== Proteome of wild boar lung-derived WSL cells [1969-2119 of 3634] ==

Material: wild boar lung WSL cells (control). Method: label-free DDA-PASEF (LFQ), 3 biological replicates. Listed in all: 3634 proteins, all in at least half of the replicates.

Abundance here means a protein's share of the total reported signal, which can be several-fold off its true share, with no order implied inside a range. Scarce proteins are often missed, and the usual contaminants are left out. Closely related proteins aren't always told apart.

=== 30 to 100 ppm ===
id,protein_name
DCTN3,Dynactin subunit 3
ENSSSCP00000000137,ENSSSCG00000000133 thiosulfate sulfurtransferase - VGNC Symbol VGNC:94529
ENSSSCP00000002024,ENSSSCG00000001850 actin related protein 2/3 complex inhibitor - NCBI gene (formerly Entrezgene) 100689297
ENSSSCP00000002224,ENSSSCG00000002034 apoptotic chromatin condensation inducer 1 - VGNC Symbol VGNC:85011
ENSSSCP00000002701,ENSSSCG00000002494 calmin - VGNC Symbol VGNC:86769
ENSSSCP00000002918,ENSSSCG00000002703 TERF2 interacting protein - VGNC Symbol VGNC:98654
ENSSSCP00000003276,ENSSSCG00000029070 platelet activating factor acetylhydrolase 1b catalytic subunit 3 - VGNC Symbol VGNC:91152
ENSSSCP00000003631,ENSSSCG00000003348 descr. not available
ENSSSCP00000003939,ENSSSCG00000003634 ADP-ribosylserine hydrolase - VGNC Symbol VGNC:85153
ENSSSCP00000004484,ENSSSCG00000004150 heme binding protein 2 - VGNC Symbol VGNC:103106
ENSSSCP00000005026,ENSSSCG00000004666 sulfide quinone oxidoreductase - VGNC Symbol VGNC:101496
ENSSSCP00000005486,ENSSSCG00000005105 mitochondrial ribosomal protein L46 - VGNC Symbol VGNC:90370
ENSSSCP00000006478,ENSSSCG00000027587 sperm associated antigen 1 - VGNC Symbol VGNC:93371
ENSSSCP00000006721,ENSSSCG00000006304 mitochondrial pyruvate carrier 2 - VGNC Symbol VGNC:98819
ENSSSCP00000006926,ENSSSCG00000006499 late endosomal/lysosomal adaptor MAPK and MTOR activator 2 - VGNC Symbol VGNC:89630
ENSSSCP00000006951,ENSSSCG00000006523 metaxin 1 - VGNC Symbol VGNC:90478
ENSSSCP00000006964,ENSSSCG00000006535 phosphomevalonate kinase - VGNC Symbol VGNC:98835
ENSSSCP00000006968,ENSSSCG00000006539 SHC adaptor protein 1 - VGNC Symbol VGNC:92837
ENSSSCP00000008130,ENSSSCG00000007609 actin related protein 2/3 complex subunit 1A - NCBI gene (formerly Entrezgene) 100174963
ENSSSCP00000008258,ENSSSCG00000007732 SBDS ribosome maturation factor - VGNC Symbol VGNC:92592
ENSSSCP00000008964,ENSSSCG00000008400 cilia and flagella associated protein 36 - VGNC Symbol VGNC:86599
ENSSSCP00000009072,ENSSSCG00000008508 family with sequence similarity 98 member A - VGNC Symbol VGNC:87997
ENSSSCP00000010448,ENSSSCG00000009786 huntingtin interacting protein 1 related - VGNC Symbol VGNC:88886
ENSSSCP00000010613,ENSSSCG00000009946 spliceosome associated factor 3 U4/U6 recycling protein - VGNC Symbol VGNC:96595
ENSSSCP00000010752,ENSSSCG00000010079 protein phosphatase Mg2+/Mn2+ dependent 1F - VGNC Symbol VGNC:91706
ENSSSCP00000011300,ENSSSCG00000010606 STE20 like kinase - VGNC Symbol VGNC:98328
ENSSSCP00000011874,ENSSSCG00000011134 RNA binding motif protein 17 - VGNC Symbol VGNC:95825
ENSSSCP00000012093,ENSSSCG00000011340 SWI/SNF related matrix associated actin dependent regulator of chromatin subfamily c member 1 - VGNC Symbol VGNC:93231
ENSSSCP00000012138,ENSSSCG00000011385 acylaminoacyl-peptide hydrolase - VGNC Symbol VGNC:85408
ENSSSCP00000012368,ENSSSCG00000011604 coiled-coil-helix-coiled-coil-helix domain containing 4 - NCBI gene (formerly Entrezgene) 100154663
ENSSSCP00000013783,ENSSSCG00000012963 spliceosome associated factor 1 recruiter of U4/U6.U5 tri-snRNP - VGNC Symbol VGNC:92582
ENSSSCP00000013944,ENSSSCG00000013110 transmembrane protein 109 - VGNC Symbol VGNC:94066
ENSSSCP00000014980,ENSSSCG00000014088 IQ motif containing GTPase activating protein 2 - VGNC Symbol VGNC:89192
ENSSSCP00000015288,ENSSSCG00000014371 NADH:ubiquinone oxidoreductase subunit A2 - VGNC Symbol VGNC:100312
ENSSSCP00000015337,ENSSSCG00000014414 of 2 Hsap:RNA binding motif protein 27 - HGNC:29243
ENSSSCP00000015844,ENSSSCG00000014924 cathepsin C - VGNC Symbol VGNC:87075
ENSSSCP00000016231,ENSSSCG00000015305 GTP binding protein 10 - HGNC:25106
ENSSSCP00000016353,ENSSSCG00000015423 DnaJ heat shock protein family (Hsp40) member C2 - HGNC:13192
ENSSSCP00000016375,ENSSSCG00000015444 laminin subunit beta 1 - VGNC Symbol VGNC:89620
ENSSSCP00000016516,ENSSSCG00000015577 odr-4 GPCR localization factor homolog - VGNC Symbol VGNC:91022
ENSSSCP00000017004,ENSSSCG00000016050 inositol polyphosphate-1-phosphatase - VGNC Symbol VGNC:96373
ENSSSCP00000017723,ENSSSCG00000016732 transforming growth factor beta regulator 4 - NCBI gene (formerly Entrezgene) 397641
ENSSSCP00000018316,ENSSSCG00000017288 FtsJ RNA 2-O-methyltransferase 3 - VGNC Symbol VGNC:88261
ENSSSCP00000019593,ENSSSCG00000026446 of 1 Hsap:family with sequence similarity 136 member A - HGNC:25911
ENSSSCP00000020319,ENSSSCG00000020962 dynein light chain LC8-type 2 - VGNC Symbol VGNC:87501
ENSSSCP00000021016,ENSSSCG00000028698 coiled-coil domain containing 47 - VGNC Symbol VGNC:97916
ENSSSCP00000021599,ENSSSCG00000021672 WW domain binding protein 2 - VGNC Symbol VGNC:94899
ENSSSCP00000021651,ENSSSCG00000028149 thymocyte nuclear protein 1 - VGNC Symbol VGNC:93974
ENSSSCP00000022214,ENSSSCG00000026230 signal recognition particle 19 - VGNC Symbol VGNC:98341
ENSSSCP00000022676,ENSSSCG00000028865 Sin3A associated protein 18 - VGNC Symbol VGNC:92574
ENSSSCP00000023698,ENSSSCG00000020931 mutS homolog 6 - VGNC Symbol VGNC:90420
ENSSSCP00000023830,ENSSSCG00000002799 CCR4-NOT transcription complex subunit 1 - VGNC Symbol VGNC:86831
ENSSSCP00000024599,ENSSSCG00000021181 7-dehydrocholesterol reductase - VGNC Symbol VGNC:97964
ENSSSCP00000025201,ENSSSCG00000027525 24-dehydrocholesterol reductase - NCBI gene (formerly Entrezgene) 100628197
ENSSSCP00000026575,ENSSSCG00000002868 peptidase D - VGNC Symbol VGNC:91313
ENSSSCP00000026970,ENSSSCG00000027206 par-6 family cell polarity regulator beta - VGNC Symbol VGNC:98176
ENSSSCP00000027559,ENSSSCG00000033123 transmembrane protein 97 - VGNC Symbol VGNC:94220
ENSSSCP00000027607,ENSSSCG00000028020 mitochondrial ribosomal protein S9 - VGNC Symbol VGNC:90401
ENSSSCP00000029889,ENSSSCG00000001410 BAG cochaperone 6 - VGNC Symbol VGNC:97900
ENSSSCP00000030936,ENSSSCG00000001041 PAK1 interacting protein 1 - VGNC Symbol VGNC:91157
ENSSSCP00000031364,ENSSSCG00000034758 pyridoxal kinase - NCBI gene (formerly Entrezgene) 396983
ENSSSCP00000031700,ENSSSCG00000016634 caveolin 1 - NCBI gene (formerly Entrezgene) 404693
ENSSSCP00000031910,ENSSSCG00000006136 regulator of microtubule dynamics 1 - VGNC Symbol VGNC:92331
ENSSSCP00000032030,ENSSSCG00000014073 hexosaminidase subunit beta - VGNC Symbol VGNC:88861
ENSSSCP00000032328,ENSSSCG00000021427 dynactin subunit 4 - VGNC Symbol VGNC:99635
ENSSSCP00000032629,ENSSSCG00000008316 N-acetylglucosamine kinase - VGNC Symbol VGNC:90570
ENSSSCP00000032661,ENSSSCG00000007748 phosphoserine phosphatase - VGNC Symbol VGNC:91931
ENSSSCP00000034071,ENSSSCG00000032702 CXADR Ig-like cell adhesion molecule - VGNC Symbol VGNC:87100
ENSSSCP00000034822,ENSSSCG00000027487 linker for activation of T cells family member 2 - VGNC Symbol VGNC:89647
ENSSSCP00000034913,ENSSSCG00000038989 CRK proto-onco adaptor protein - NCBI gene (formerly Entrezgene) 100192444
ENSSSCP00000035487,ENSSSCG00000013568 Rho/Rac guanine nucleotide exchange factor 18 - HGNC:17090
ENSSSCP00000035591,ENSSSCG00000035618 PGAM family member 5 mitochondrial serine/threonine protein phosphatase - HGNC:28763
ENSSSCP00000035995,ENSSSCG00000007719 of 1 Hsap:CAP-Gly domain containing linker protein 2 - HGNC:2586
ENSSSCP00000036445,ENSSSCG00000016158 LanC like 1 - VGNC Symbol VGNC:96401
ENSSSCP00000037441,ENSSSCG00000016750 YKT6 v-SNARE homolog - NCBI gene (formerly Entrezgene) 100513964
ENSSSCP00000037579,ENSSSCG00000003586 erythrocyte membrane protein band 4.1 - VGNC Symbol VGNC:87722
ENSSSCP00000037853,ENSSSCG00000033334 COP9 signalosome subunit 7B - HGNC:16760
ENSSSCP00000038334,ENSSSCG00000012163 ribosomal protein S6 kinase A3 - VGNC Symbol VGNC:92442
ENSSSCP00000038349,ENSSSCG00000031413 peptidase mitochondrial processing subunit alpha - VGNC Symbol VGNC:91591
ENSSSCP00000038773,ENSSSCG00000032464 purine rich element binding protein B - VGNC Symbol VGNC:92004
ENSSSCP00000039517,ENSSSCG00000016434 Ras homolog mTORC1 binding - NCBI gene (formerly Entrezgene) 100516050
ENSSSCP00000040464,ENSSSCG00000027738 LRR binding FLII interacting protein 2 - VGNC Symbol VGNC:89858
ENSSSCP00000041346,ENSSSCG00000011236 cytoplasmic linker associated protein 2 - VGNC Symbol VGNC:86720
ENSSSCP00000041470,ENSSSCG00000022032 of 2 Hsap:heparan sulfate 2-O-sulfotransferase 1 - HGNC:5193
ENSSSCP00000041472,ENSSSCG00000013771 protein kinase cAMP-activated catalytic subunit alpha - VGNC Symbol VGNC:100332
ENSSSCP00000041750,ENSSSCG00000030608 methionyl aminopeptidase 2 - VGNC Symbol VGNC:90152
ENSSSCP00000042494,ENSSSCG00000015411 protein tyrosine phosphatase non-receptor type 12 - VGNC Symbol VGNC:91973
ENSSSCP00000042542,ENSSSCG00000002351 of 2 Hsap:prostaglandin reductase 2 - HGNC:20149
ENSSSCP00000042678,ENSSSCG00000009793 CAP-Gly domain containing linker protein 1 - VGNC Symbol VGNC:86766
ENSSSCP00000042919,ENSSSCG00000030386 nucleoporin 205 - VGNC Symbol VGNC:90976
ENSSSCP00000043118,ENSSSCG00000036049 paternally expressed 10 - NCBI gene (formerly Entrezgene) 654416
ENSSSCP00000043598,ENSSSCG00000022828 pinin desmosome associated protein - VGNC Symbol VGNC:91603
ENSSSCP00000044485,ENSSSCG00000011051 heat shock protein family A (Hsp70) member 14 - VGNC Symbol VGNC:96675
ENSSSCP00000045350,ENSSSCG00000003263 pre-mRNA processing factor 31 - VGNC Symbol VGNC:91841
ENSSSCP00000045811,ENSSSCG00000032806 NudC domain containing 2 - VGNC Symbol VGNC:90950
ENSSSCP00000046404,ENSSSCG00000012783 isocitrate dehydrogenase (NAD(+)) 3 non-catalytic subunit gamma - HGNC:5386
ENSSSCP00000046407,ENSSSCG00000033926 nudix hydrolase 1 - VGNC Symbol VGNC:90952
ENSSSCP00000046967,ENSSSCG00000017227 ferredoxin reductase - VGNC Symbol VGNC:88080
ENSSSCP00000047263,ENSSSCG00000033120 PALM2-AKAP2 fusion - NCBI gene (formerly Entrezgene) 100152369
ENSSSCP00000047630,ENSSSCG00000014361 cysteine rich transmembrane module containing 1 - VGNC Symbol VGNC:87134
ENSSSCP00000047747,ENSSSCG00000016266 calcium binding protein 39 - VGNC Symbol VGNC:95936
ENSSSCP00000048030,ENSSSCG00000008016 mitochondrial ribosomal protein S34 - VGNC Symbol VGNC:90396
ENSSSCP00000049686,ENSSSCG00000015568 ring finger protein 2 - VGNC Symbol VGNC:92377
ENSSSCP00000050571,ENSSSCG00000013848 RAB8A member RAS onco family - VGNC Symbol VGNC:98275
ENSSSCP00000050744,ENSSSCG00000016438 negative regulator of ubiquitin like proteins 1 - VGNC Symbol VGNC:90942
ENSSSCP00000051306,ENSSSCG00000002804 casein kinase 2 alpha 2 - VGNC Symbol VGNC:87042
ENSSSCP00000052815,ENSSSCG00000006781 CTTNBP2 N-terminal like - VGNC Symbol VGNC:87082
ENSSSCP00000052927,ENSSSCG00000040203 glycine cleavage system protein H - HGNC:4208
ENSSSCP00000054044,ENSSSCG00000033524 KRR1 small subunit processome component homolog - VGNC Symbol VGNC:89575
ENSSSCP00000054118,ENSSSCG00000003654 microtubule actin crosslinking factor 1 - VGNC Symbol VGNC:98496
ENSSSCP00000056741,ENSSSCG00000038436 huntingtin interacting protein K - HGNC:18418
ENSSSCP00000056796,ENSSSCG00000023674 SON DNA and RNA binding protein - VGNC Symbol VGNC:93336
ENSSSCP00000057252,ENSSSCG00000033228 sperm associated antigen 9 - VGNC Symbol VGNC:93374
ENSSSCP00000058230,ENSSSCG00000035582 GIPC PDZ domain containing family member 2 - VGNC Symbol VGNC:88454
ENSSSCP00000058605,ENSSSCG00000000877 SCY1 like pseudokinase 2 - VGNC Symbol VGNC:98305
ENSSSCP00000058785,ENSSSCG00000007864 G protein-coupled receptor class C group 5 member B - VGNC Symbol VGNC:88643
ENSSSCP00000059446,ENSSSCG00000008466 cytochrome c oxidase subunit 7A2 like - VGNC Symbol VGNC:86929
ENSSSCP00000059492,ENSSSCG00000036542 protein phosphatase 1 regulatory subunit 13 like - VGNC Symbol VGNC:91722
ENSSSCP00000059620,ENSSSCG00000033180 proteasome 26S subunit non-ATPase 10 - VGNC Symbol VGNC:91918
ENSSSCP00000061003,ENSSSCG00000015949 solute carrier family 25 member 12 - VGNC Symbol VGNC:95502
ENSSSCP00000061289,ENSSSCG00000021042 proteasome assembly chaperone 1 - NCBI gene (formerly Entrezgene) 100625573
ENSSSCP00000061292,ENSSSCG00000016291 GRB10 interacting GYF protein 2 - VGNC Symbol VGNC:95551
ENSSSCP00000061540,ENSSSCG00000002754 NAD(P)H quinone dehydrogenase 1 - VGNC Symbol VGNC:96630
ENSSSCP00000062357,ENSSSCG00000009792 zinc finger CCHC-type containing 8 - VGNC Symbol VGNC:95112
ENSSSCP00000062756,ENSSSCG00000000486 nucleoporin 107 - VGNC Symbol VGNC:90971
ENSSSCP00000062757,ENSSSCG00000002776 ATPase H+ transporting V0 subunit d1 - VGNC Symbol VGNC:85667
ENSSSCP00000063741,ENSSSCG00000008866 guanylate cyclase 1 soluble subunit alpha 1 - VGNC Symbol VGNC:88750
ENSSSCP00000064268,ENSSSCG00000021007 mitochondrial ribosomal protein L19 - VGNC Symbol VGNC:90355
ENSSSCP00000064404,ENSSSCG00000011930 autophagy related 3 - VGNC Symbol VGNC:85621
ENSSSCP00000064866,ENSSSCG00000025855 RNA guanine-7 methyltransferase - VGNC Symbol VGNC:92402
ENSSSCP00000065805,ENSSSCG00000037213 trafficking protein particle complex 3 - VGNC Symbol VGNC:94374
ENSSSCP00000065845,ENSSSCG00000028905 TRAF2 and NCK interacting kinase - VGNC Symbol VGNC:98381
ENSSSCP00000066104,ENSSSCG00000003384 DnaJ heat shock protein family (Hsp40) member C11 - VGNC Symbol VGNC:96622
ENSSSCP00000067053,ENSSSCG00000014252 proline rich coiled-coil 1 - VGNC Symbol VGNC:91864
ENSSSCP00000067070,ENSSSCG00000013298 pyruvate dehydrogenase complex component X - VGNC Symbol VGNC:91270
ENSSSCP00000067637,ENSSSCG00000025284 coenzyme Q9 - VGNC Symbol VGNC:86910
ENSSSCP00000069173,ENSSSCG00000038229 EMAP like 2 - VGNC Symbol VGNC:87683
ENSSSCP00000069262,ENSSSCG00000046234 of 1 Hsap:S100 calcium binding protein A16 - HGNC:20441
ENSSSCP00000069270,ENSSSCG00000020846 scavenger receptor class A member 3 - HGNC:19000
ENSSSCP00000070175,ENSSSCG00000013475 nicalin - VGNC Symbol VGNC:90613
ENSSSCP00000070352,ENSSSCG00000003851 carnitine palmitoyltransferase 2 - VGNC Symbol VGNC:86967
ENSSSCP00000070387,ENSSSCG00000017668 vacuole membrane protein 1 - HGNC:29559
ENSSSCP00000070857,ENSSSCG00000017065 mitochondrial ribosomal protein L22 - HGNC:14480
ENSSSCP00000071136,ENSSSCG00000029030 structural maintenance of chromosomes flexible hinge domain containing 1 - VGNC Symbol VGNC:93242
ENSSSCP00000071569,ENSSSCG00000001423 negative elongation factor complex member E - VGNC Symbol VGNC:90682
ENSSSCP00000072142,ENSSSCG00000032275 mitochondrial ribosomal protein S30 - VGNC Symbol VGNC:90393
ENSSSCP00000072497,ENSSSCG00000040373 BCL2 like 13 - VGNC Symbol VGNC:85781
ENSSSCP00000074137,ENSSSCG00000005982 N-terminal glutamine amidase 1 - VGNC Symbol VGNC:98898
MYL9,Myosin regulatory light polypeptide 9
NAMPT,Nicotinamide phosphoribosyltransferase
RAB5A,Ras-related protein Rab-5A